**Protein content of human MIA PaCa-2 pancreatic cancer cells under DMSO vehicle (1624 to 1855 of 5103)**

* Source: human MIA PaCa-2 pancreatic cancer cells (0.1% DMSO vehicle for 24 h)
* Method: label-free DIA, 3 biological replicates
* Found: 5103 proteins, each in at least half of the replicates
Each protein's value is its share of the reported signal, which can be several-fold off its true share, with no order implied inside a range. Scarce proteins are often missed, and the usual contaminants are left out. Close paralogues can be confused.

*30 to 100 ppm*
ABCD3 [P28288]; ACTR1B [P42025]; ADAM17 [P78536]; ADAM9 [Q13443]; ADNP [Q9H2P0]; AK3 [Q9UIJ7]; AKAP1 [Q92667]; AKR1C1 [Q04828]; ANKFY1 [Q9P2R3]; ANKHD1 [Q8IWZ3]; ANXA4 [P09525]; AP2A2 [O94973]; APLP2 [Q06481]; ARPP19 [P56211]; ASCC3 [Q8N3C0]; ATP6V0D1 [P61421]; ATPAF1 [Q5TC12]; BAG3 [O95817]; BDH1 [Q02338]; BIRC6 [Q9NR09]; BMS1 [Q14692].
BUD23 [O43709]; BUD31 [P41223]; BZW2 [Q9Y6E2]; CALB2 [P22676]; CAT [P04040]; CBFB [Q13951]; CBR3 [O75828]; CDC40 [O60508]; CEP170 [Q5SW79]; CGNL1 [Q0VF96]; CHAMP1 [Q96JM3]; CKAP5 [Q14008]; CLIP1 [P30622]; CLPB [Q9H078]; CMAS [Q8NFW8]; COA6 [Q5JTJ3]; COPE [O14579]; COPS3 [Q9UNS2]; COPS8 [Q99627]; COQ5 [Q5HYK3]; COQ6 [Q9Y2Z9].
COQ8A [Q8NI60]; COQ9 [O75208]; COX20 [Q5RI15]; CPSF7 [Q8N684]; CRAT [P43155]; CRK [P46108]; CSTF1 [Q05048]; CTNND1 [O60716]; CTSZ [Q9UBR2]; CUL1 [Q13616]; CUL4B [Q13620]; CUTA [O60888]; CYP51A1 [Q16850]; DCAF13 [Q9NV06]; DDX50 [Q9BQ39]; DHFR [P00374]; DNAJC15 [Q9Y5T4]; DNAJC2 [Q99543]; DOCK11 [Q5JSL3]; DR1 [Q01658]; DYNC1I2 [Q13409].
ECHDC1 [Q9NTX5]; EGFR [P00533]; EIF2A [Q9BY44]; ELOVL5 [Q9NYP7]; FAM120A [Q9NZB2]; FAM136A [Q96C01]; FDPS [P14324]; FDXR [P22570]; FIS1 [Q9Y3D6]; FKBP9 [O95302]; GALNT2 [Q10471]; GEMIN2 [O14893]; GIT1 [Q9Y2X7]; GLYR1 [Q49A26]; GMFB [P60983]; GNPNAT1 [Q96EK6]; GPX8 [Q8TED1]; GSTM3 [P21266]; GTF3C1 [Q12789]; HDGFL2 [Q7Z4V5]; HIBCH [Q6NVY1].
HLA-A [P04439]; HSPBP1 [Q9NZL4]; HTATIP2 [Q9BUP3]; IMP4 [Q96G21]; IPO9 [Q96P70]; IQGAP2 [Q13576]; ISY1 [Q9ULR0]; ITGAE [P38570]; ITPA [Q9BY32]; IWS1 [Q96ST2]; JPT2 [Q9H910]; KDM1A [O60341]; KIF2A [O00139]; KLC1 [Q07866]; KRI1 [Q8N9T8]; LAMP2 [P13473]; LAMTOR1 [Q6IAA8]; LANCL1 [O43813]; LARP4B [Q92615]; LOXL2 [Q9Y4K0]; LRRC40 [Q9H9A6].
LSM14B [Q9BX40]; LSM6 [P62312]; LUC7L2 [Q9Y383]; LYN [P07948]; MANF [P55145]; MBOAT7 [Q96N66]; MEPCE [Q7L2J0]; MESD [Q14696]; METTL3 [Q86U44]; MIA3 [Q5JRA6]; MICOS10 [Q5TGZ0]; MIPEP [Q99797]; MPHOSPH10 [O00566]; MRE11 [P49959]; MRPL11 [Q9Y3B7]; MRPL17 [Q9NRX2]; MRPL23 [Q16540]; MRPL24 [Q96A35]; MRPL27 [Q9P0M9]; MRPL43 [Q8N983]; MRPL46 [Q9H2W6].
MRPL58 [Q14197]; MRPS10 [P82664]; MRPS23 [Q9Y3D9]; MT-CO2 [P00403]; MVP [Q14764]; MYO18A [Q92614]; NAT10 [Q9H0A0]; NCBP3 [Q53F19]; NDUFA4 [O00483]; NDUFA9 [Q16795]; NDUFB10 [O96000]; NDUFS1 [P28331]; NDUFS2 [O75306]; NECAP2 [Q9NVZ3]; NKRF [O15226]; NLN [Q9BYT8]; NMD3 [Q96D46]; NMT1 [P30419]; NOC3L [Q8WTT2]; NOL7 [Q9UMY1]; NOL9 [Q5SY16].
NSFL1C [Q9UNZ2]; NTPCR [Q9BSD7]; NUCB2 [P80303]; NUP35 [Q8NFH5]; NUP54 [Q7Z3B4]; NUP62 [P37198]; NUSAP1 [Q9BXS6]; PCMT1 [P22061]; PCNP [Q8WW12]; PDE12 [Q6L8Q7]; PDHX [O00330]; PDIA5 [Q14554]; PEPD [P12955]; PFDN5 [Q99471]; POLR1A [O95602]; POLR1C [O15160]; POLR2C [P19387]; POLR2H [P52434]; PPIH [O43447]; PPIL4 [Q8WUA2]; PPP1R14B [Q96C90].
PPP6C [O00743]; PRKAA1 [Q13131]; PRPF31 [Q8WWY3]; PURB [Q96QR8]; PUS1 [Q9Y606]; PYCR2 [Q96C36]; QKI [Q96PU8]; RAB21 [Q9UL25]; RAB32 [Q13637]; RAD50 [Q92878]; RCN2 [Q14257]; RDH11 [Q8TC12]; RMDN3 [Q96TC7]; RNF40 [O75150]; RPP30 [P78346]; RTN3 [O95197]; SART3 [Q15020]; SCAF4 [O95104]; SEC61B [P60468]; SEH1L [Q96EE3]; SENP6 [Q9GZR1].
SIRT1 [Q96EB6]; SLC35A4 [L0R6Q1]; SLC4A2 [P04920]; SLX9 [Q9NSI2]; SMARCA1 [P28370]; SNRPC [P09234]; SNX14 [Q9Y5W7]; SNX2 [O60749]; SNX27 [Q96L92]; SNX5 [Q9Y5X3]; SPCS2 [Q15005]; SPRY4 [Q9C004]; SRP72 [O76094]; SRPK1 [Q96SB4]; STAG2 [Q8N3U4]; TAF4 [O00268]; TARS2 [Q9BW92]; TBCD [Q9BTW9]; TERF2IP [Q9NYB0]; TEX10 [Q9NXF1]; THOC5 [Q13769].
THOC6 [Q86W42]; TIAL1 [Q01085]; TIMM17B [O60830]; TIMM9 [Q9Y5J7]; TIPRL [O75663]; TM9SF3 [Q9HD45]; TM9SF4 [Q92544]; TMEM97 [Q5BJF2]; TP53BP1 [Q12888]; TPX2 [Q9ULW0]; TRIP12 [Q14669]; TSFM [P43897]; TSPYL1 [Q9H0U9]; TWF1 [Q12792]; TYMS [P04818]; UFL1 [O94874]; VPS29 [Q9UBQ0]; WDR74 [Q6RFH5]; XAB2 [Q9HCS7]; YME1L1 [Q96TA2]; ZC3H15 [Q8WU90].
ZNF800 [Q2TB10].